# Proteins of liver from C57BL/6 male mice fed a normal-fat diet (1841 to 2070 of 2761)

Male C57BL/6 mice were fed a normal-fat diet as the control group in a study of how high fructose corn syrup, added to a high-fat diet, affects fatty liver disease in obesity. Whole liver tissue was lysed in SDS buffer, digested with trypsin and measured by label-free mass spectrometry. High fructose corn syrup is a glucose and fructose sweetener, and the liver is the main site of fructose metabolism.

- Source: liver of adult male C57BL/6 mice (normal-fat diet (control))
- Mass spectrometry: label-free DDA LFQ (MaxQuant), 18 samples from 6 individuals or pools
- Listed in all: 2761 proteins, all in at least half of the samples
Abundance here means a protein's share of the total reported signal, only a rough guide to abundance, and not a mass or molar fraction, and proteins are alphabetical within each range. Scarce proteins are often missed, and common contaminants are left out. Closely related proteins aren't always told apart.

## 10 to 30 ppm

| gene | protein id | protein |
| --- | --- | --- |
| Abcb10 | Q9JI39 | ATP-binding cassette sub-family B member 10, mitochondrial |
| Abhd3 | Q91ZH7 | Phospholipase ABHD3 |
| Acat2 | Q8CAY6 | Acetyl-CoA acetyltransferase, cytosolic |
| Acyp1 | P56376 | Acylphosphatase-1 |
| Adrm1 | Q9JKV1 | Proteasomal ubiquitin receptor ADRM1 |
| Adss1 | P28650 | Adenylosuccinate synthetase isozyme 1 |
| Ahnak | E9Q616 | AHNAK nucleoprotein |
| Alg2 | Q9DBE8 | Alpha-1,3/1,6-mannosyltransferase ALG2 |
| Alg5 | Q9DB25 | Dolichyl-phosphate beta-glucosyltransferase |
| Ap1s1 | P61967 | AP-1 complex subunit sigma-1A |
| Ap3m1 | Q9JKC8 | AP-3 complex subunit mu-1 |
| Arpc3 | Q9JM76 | Actin-related protein 2/3 complex subunit 3 |
| Aspscr1 | Q8VBT9 | Tether containing UBX domain for GLUT4 |
| Azgp1 | Q64726 | Zinc-alpha-2-glycoprotein |
| Bet1 | O35623 | BET1 homolog |
| Bin1 | O08539 | Myc box-dependent-interacting protein 1 |
| Btd | Q8CIF4 | Biotinidase |
| Bub3 | Q9WVA3 | Mitotic checkpoint protein BUB3 |
| C2cd2 | E9Q3C1 | C2 domain-containing protein 2 |
| Cab39 | Q06138 | Calcium-binding protein 39 |
| Casp3 | P70677 | Caspase-3 |
| Ccdc25 | Q78PG9 | Coiled-coil domain-containing protein 25 |
| Cd1d1/Cd1d2 | P11609 | Antigen-presenting glycoprotein CD1d1 |
| Cd47 | Q61735 | Leukocyte surface antigen CD47 |
| Cdc42bpb | Q7TT50 | Serine/threonine-protein kinase MRCK beta |
| Cds2 | Q99L43 | Phosphatidate cytidylyltransferase 2 |
| Cdv3 | Q4VAA2 | Protein CDV3 |
| Celf1 | P28659 | CUGBP Elav-like family member 1 |
| Cfb | P04186 | Complement factor B |
| Chkb | O55229 | Choline/ethanolamine kinase |
| Clcc1 | Q99LI2 | Chloride channel CLIC-like protein 1 |
| Clic1 | Q9Z1Q5 | Chloride intracellular channel protein 1 |
| Clmn | Q8C5W0 | Calmin |
| Clptm1 | Q8VBZ3 | Putative lipid scramblase CLPTM1 |
| Cnp | P16330 | 2',3'-cyclic-nucleotide 3'-phosphodiesterase |
| Copg2 | Q9QXK3 | Coatomer subunit gamma-2 |
| Cops7a | Q9CZ04 | COP9 signalosome complex subunit 7a |
| Coro1a | O89053 | Coronin-1A |
| Creld1 | Q91XD7 | Protein disulfide isomerase Creld1 |
| Creld2 | Q9CYA0 | Protein disulfide isomerase Creld2 |
| Crk | Q64010 | Adapter molecule crk |
| Csrp3 | P50462 | Cysteine and glycine-rich protein 3 |
| Cutc | Q9D8X1 | Copper homeostasis protein cutC homolog |
| Cyp4a12b | A2A974 | Cytochrome P450 4A12B |
| Cyp4b1 | Q64462 | Cytochrome P450 4B1 |
| Cyp4f13 | Q99N19 | Cytochrome P450 CYP4F13 |
| Czib | Q8BHG2 | CXXC motif containing zinc binding protein |
| Dcaf8 | Q8N7N5 | DDB1- and CUL4-associated factor 8 |
| Dcps | Q9DAR7 | m7GpppX diphosphatase |
| Ddx17 | Q501J6 | Probable ATP-dependent RNA helicase DDX17 |
| Ddx21 | Q9JIK5 | Nucleolar RNA helicase 2 |
| Ddx3y | Q62095 | ATP-dependent RNA helicase DDX3Y |
| Derl2 | Q8BNI4 | Derlin-2 |
| Diaph1 | O08808 | Protein diaphanous homolog 1 |
| Dlg1 | Q811D0 | Disks large homolog 1 |
| Dsg2 | O55111 | Desmoglein-2 |
| Dync1i2 | O88487 | Cytoplasmic dynein 1 intermediate chain 2 |
| Eif1ax | Q8BMJ3 | Eukaryotic translation initiation factor 1A, X-chromosomal |
| Eif2b4 | Q61749 | Translation initiation factor eIF2B subunit delta |
| Eif2b5 | Q8CHW4 | Translation initiation factor eIF2B subunit epsilon |
| Eif4e2 | Q8BMB3 | Eukaryotic translation initiation factor 4E type 2 |
| Emc3 | Q99KI3 | ER membrane protein complex subunit 3 |
| Emc7 | Q9EP72 | Endoplasmic reticulum membrane protein complex subunit 7 |
| Erc1 | Q99MI1 | ELKS/Rab6-interacting/CAST family member 1 |
| Erg28 | Q9ERY9 | Ergosterol biosynthetic protein 28 homolog |
| Erh | P84089 | Enhancer of rudimentary homolog |
| Ermp1 | Q3UVK0 | Endoplasmic reticulum metallopeptidase 1 |
| Esyt1 | Q3U7R1 | Extended synaptotagmin-1 |
| Fam162a | Q9D6U8 | Protein FAM162A |
| Fam234a | Q8C0Z1 | Protein FAM234A |
| Fam98a | Q3TJZ6 | Protein FAM98A |
| Fcgrt | Q61559 | IgG receptor FcRn large subunit p51 |
| Fis1 | Q9CQ92 | Mitochondrial fission 1 protein |
| Flii | Q9JJ28 | Protein flightless-1 homolog |
| Flot1 | O08917 | Flotillin-1 |
| Fndc3a | Q8BX90 | Fibronectin type-III domain-containing protein 3A |
| Gch1 | Q05915 | GTP cyclohydrolase 1 |
| Get3 | O54984 | ATPase GET3 |
| Get4 | Q9D1H7 | Golgi to ER traffic protein 4 homolog |
| Ggact | Q923B0 | Gamma-glutamylaminecyclotransferase |
| Gm2a | Q60648 | Ganglioside GM2 activator |
| Gmppa | Q922H4 | Mannose-1-phosphate guanylyltransferase regulatory subunit alpha |
| Golim4 | Q8BXA1 | Golgi integral membrane protein 4 |
| H1-1 | P43275 | Histone H1.1 |
| Hdhd2 | Q3UGR5 | Haloacid dehalogenase-like hydrolase domain-containing protein 2 |
| Hnrnph1 | O35737 | Heterogeneous nuclear ribonucleoprotein H |
| Hnrnpr | Q8VHM5 | Heterogeneous nuclear ribonucleoprotein Q |
| Hnrnpul1 | Q8VDM6 | Heterogeneous nuclear ribonucleoprotein U-like protein 1 |
| Hpcal1 | P62748 | Hippocalcin-like protein 1 |
| Htra2 | Q9JIY5 | Serine protease HTRA2, mitochondrial |
| Iba57 | Q8CAK1 | Iron-sulfur cluster assembly factor IBA57, mitochondrial |
| Ighg1 | P01868 | Ig gamma-1 chain C region secreted form |
| Ilf2 | Q9CXY6 | Interleukin enhancer-binding factor 2 |
| Klc4 | Q9DBS5 | Kinesin light chain 4 |
| Kras | P32883 | GTPase KRas |
| Larp1 | Q6ZQ58 | La-related protein 1 |
| Lasp1 | Q61792 | LIM and SH3 domain protein 1 |
| Lclat1 | Q3UN02 | Lysocardiolipin acyltransferase 1 |
| Ldah | Q8BVA5 | Lipid droplet-associated hydrolase |
| Ldlr | P35951 | Low-density lipoprotein receptor |
| Lgals8 | Q9JL15 | Galectin-8 |
| Lpgat1 | Q91YX5 | Acyl-CoA:lysophosphatidylglycerol acyltransferase 1 |
| Lrrc47 | Q505F5 | Leucine-rich repeat-containing protein 47 |
| Lum | P51885 | Lumican |
| Lyn | P25911 | Tyrosine-protein kinase Lyn |
| Magoh/Magohb | P61327 | Protein mago nashi homolog |
| Mal2 | Q8BI08 | Protein MAL2 |
| Man1a1 | P45700 | Mannosyl-oligosaccharide 1,2-alpha-mannosidase IA |
| Map4 | P27546 | Microtubule-associated protein 4 |
| Mapk1 | P63085 | Mitogen-activated protein kinase 1 |
| Mapre1 | Q61166 | Microtubule-associated protein RP/EB family member 1 |
| Mbl1 | P39039 | Mannose-binding protein A |
| Mbp | P04370 | Myelin basic protein |
| Mcts1 | Q9DB27 | Malignant T-cell-amplified sequence 1 |
| Metap2 | O08663 | Methionine aminopeptidase 2 |
| Mgst3 | Q9CPU4 | Glutathione S-transferase 3, mitochondrial |
| Micos13 | Q8R404 | MICOS complex subunit MIC13 |
| Mix23 | Q8R3Q6 | Protein MIX23 |
| Mmaa | Q8C7H1 | Methylmalonic aciduria type A homolog, mitochondrial |
| Mov10 | P23249 | Putative helicase MOV-10 |
| Mpv17 | P19258 | Mitochondrial inner membrane protein Mpv17 |
| Mrpl12 | Q9DB15 | Large ribosomal subunit protein bL12m |
| Mrps23 | Q8VE22 | Small ribosomal subunit protein mS23 |
| Mrps34 | Q9JIK9 | Small ribosomal subunit protein mS34 |
| Mrps35 | Q8BJZ4 | Small ribosomal subunit protein mS35 |
| Msmo1 | Q9CRA4 | Methylsterol monooxygenase 1 |
| Mta2 | Q9R190 | Metastasis-associated protein MTA2 |
| Mtch1 | Q791T5 | Mitochondrial carrier homolog 1 |
| Mthfs | Q9D110 | 5-formyltetrahydrofolate cyclo-ligase |
| Mvk | Q9R008 | Mevalonate kinase |
| Myh10 | Q61879 | Myosin-10 |
| Myl12b | Q3THE2 | Myosin regulatory light chain 12B |
| Nceh1 | Q8BLF1 | Neutral cholesterol ester hydrolase 1 |
| Ndufa3 | Q9CQ91 | NADH dehydrogenase [ubiquinone] 1 alpha subcomplex subunit 3 |
| Ndufb4 | Q9CQC7 | NADH dehydrogenase [ubiquinone] 1 beta subcomplex subunit 4 |
| Nme3 | Q9WV85 | Nucleoside diphosphate kinase 3 |
| Npc2 | Q9Z0J0 | NPC intracellular cholesterol transporter 2 |
| Nrdc | Q8BHG1 | Nardilysin |
| Numa1 | E9Q7G0 | Nuclear mitotic apparatus protein 1 |
| Ociad2 | Q9D8W7 | OCIA domain-containing protein 2 |
| Odr4 | Q4PJX1 | Protein odr-4 homolog |
| Oxsr1 | Q6P9R2 | Serine/threonine-protein kinase OSR1 |
| Pafah1b2 | Q61206 | Platelet-activating factor acetylhydrolase IB subunit alpha2 |
| Pdk1 | Q8BFP9 | [Pyruvate dehydrogenase (acetyl-transferring)] kinase isozyme 1, mitochondrial |
| Pdk2 | Q9JK42 | [Pyruvate dehydrogenase (acetyl-transferring)] kinase isozyme 2, mitochondrial |
| Pdxdc1 | Q99K01 | Pyridoxal-dependent decarboxylase domain-containing protein 1 |
| Pex11b | Q9Z210 | Peroxisomal membrane protein 11B |
| Pex11g | Q6P6M5 | Peroxisomal membrane protein 11C |
| Pex19 | Q8VCI5 | Peroxisomal biogenesis factor 19 |
| Pir | Q9D711 | Pirin |
| Pla2g12b | Q99P27 | Group XIIB secretory phospholipase A2-like protein |
| Plxnb2 | B2RXS4 | Plexin-B2 |
| Pnpla8 | Q8K1N1 | Calcium-independent phospholipase A2-gamma |
| Ppp5c | Q60676 | Serine/threonine-protein phosphatase 5 |
| Prkaa2 | Q8BRK8 | 5'-AMP-activated protein kinase catalytic subunit alpha-2 |
| Puf60 | Q3UEB3 | Poly(U)-binding-splicing factor PUF60 |
| Purb | O35295 | Transcriptional regulator protein Pur-beta |
| Pxn | Q8VI36 | Paxillin |
| Q9CYS6 | Q9CYS6 | Uncharacterized protein C2orf72 homolog |
| Rab32 | Q9CZE3 | Ras-related protein Rab-32 |
| Rab5b | P61021 | Ras-related protein Rab-5B |
| Raly | Q64012 | RNA-binding protein Raly |
| Ranbp2 | Q9ERU9 | E3 SUMO-protein ligase RanBP2 |
| Rangap1 | P46061 | Ran GTPase-activating protein 1 |
| Rbm39 | Q8VH51 | RNA-binding protein 39 |
| Rbp1 | Q00915 | Retinol-binding protein 1 |
| Rcc1 | Q8VE37 | Regulator of chromosome condensation |
| Rhog | P84096 | Rho-related GTP-binding protein RhoG |
| Rhot1 | Q8BG51 | Mitochondrial Rho GTPase 1 |
| Rigi | Q6Q899 | Antiviral innate immune response receptor RIG-I |
| Rnf114 | Q9ET26 | E3 ubiquitin-protein ligase RNF114 |
| Rsu1 | Q01730 | Ras suppressor protein 1 |
| Rtn4 | Q99P72 | Reticulon-4 |
| Sarnp | Q9D1J3 | SAP domain-containing ribonucleoprotein |
| Scamp3 | O35609 | Secretory carrier-associated membrane protein 3 |
| Scyl2 | Q8CFE4 | SCY1-like protein 2 |
| Sec23ip | Q6NZC7 | SEC23-interacting protein |
| Sel1l | Q9Z2G6 | Protein sel-1 homolog 1 |
| Selenof | Q9ERR7 | Selenoprotein F |
| Sf1 | Q64213 | Splicing factor 1 |
| Sgk2 | Q9QZS5 | Serine/threonine-protein kinase Sgk2 |
| Sgta | Q8BJU0 | Small glutamine-rich tetratricopeptide repeat-containing protein alpha |
| Sirt2 | Q8VDQ8 | NAD-dependent protein deacetylase sirtuin-2 |
| Slc25a4 | P48962 | ADP/ATP translocase 1 |
| Slc25a45 | Q8CFJ7 | Solute carrier family 25 member 45 |
| Slc6a13 | P31649 | Sodium- and chloride-dependent GABA transporter 2 |
| Smc1a | Q9CU62 | Structural maintenance of chromosomes protein 1A |
| Snf8 | Q9CZ28 | Vacuolar-sorting protein SNF8 |
| Snrpa1 | P57784 | U2 small nuclear ribonucleoprotein A' |
| Snrpf | P62307 | Small nuclear ribonucleoprotein F |
| Snx1 | Q9WV80 | Sorting nexin-1 |
| Snx9 | Q91VH2 | Sorting nexin-9 |
| Spta1 | P08032 | Spectrin alpha chain, erythrocytic 1 |
| Srp14 | P16254 | Signal recognition particle 14 kDa protein |
| Srrt | Q99MR6 | Serrate RNA effector molecule homolog |
| Stard5 | Q9EPQ7 | StAR-related lipid transfer protein 5 |
| Stom | P54116 | Stomatin |
| Sub1 | P11031 | Activated RNA polymerase II transcriptional coactivator p15 |
| Surf1 | P09925 | Surfeit locus protein 1 |
| Syap1 | Q9D5V6 | Synapse-associated protein 1 |
| Taok3 | Q8BYC6 | Serine/threonine-protein kinase TAO3 |
| Tapbp | Q9R233 | Tapasin |
| Tat | Q8QZR1 | Tyrosine aminotransferase |
| Tbrg4 | Q91YM4 | FAST kinase domain-containing protein 4 |
| Them4 | Q3UUI3 | Acyl-coenzyme A thioesterase THEM4 |
| Timm23 | Q9WTQ8 | Mitochondrial import inner membrane translocase subunit Tim23 |
| Tjp2 | Q9Z0U1 | Tight junction protein 2 |
| Tln2 | Q71LX4 | Talin-2 |
| Tm9sf4 | Q8BH24 | Transmembrane 9 superfamily member 4 |
| Tmem14c | Q9CQN6 | Transmembrane protein 14C |
| Tmem38b | Q9DAV9 | Trimeric intracellular cation channel type B |
| Tmod3 | Q9JHJ0 | Tropomodulin-3 |
| Top1 | Q04750 | DNA topoisomerase 1 |
| Top2b | Q64511 | DNA topoisomerase 2-beta |
| Tpd52l2 | Q9CYZ2 | Tumor protein D54 |
| Trim25 | Q61510 | E3 ubiquitin/ISG15 ligase TRIM25 |
| Trnt1 | Q8K1J6 | CCA tRNA nucleotidyltransferase 1, mitochondrial |
| Uap1 | Q91YN5 | UDP-N-acetylhexosamine pyrophosphorylase |
| Uba2 | Q9Z1F9 | SUMO-activating enzyme subunit 2 |
| Uba5 | Q8VE47 | Ubiquitin-like modifier-activating enzyme 5 |
| Ubap2l | Q80X50 | Ubiquitin-associated protein 2-like |
| Ufm1 | P61961 | Ubiquitin-fold modifier 1 |
| Ufsp2 | Q99K23 | Ufm1-specific protease 2 |
| Usp15 | Q8R5H1 | Ubiquitin carboxyl-terminal hydrolase 15 |
| Usp47 | Q8BY87 | Ubiquitin carboxyl-terminal hydrolase 47 |
| Vnn1 | Q9Z0K8 | Pantetheinase |
| Vps26b | Q8C0E2 | Vacuolar protein sorting-associated protein 26B |
| Vps4b | P46467 | Vacuolar protein sorting-associated protein 4B |
| Xpnpep3 | B7ZMP1 | Xaa-Pro aminopeptidase 3 |
| Ykt6 | Q9CQW1 | Synaptobrevin homolog YKT6 |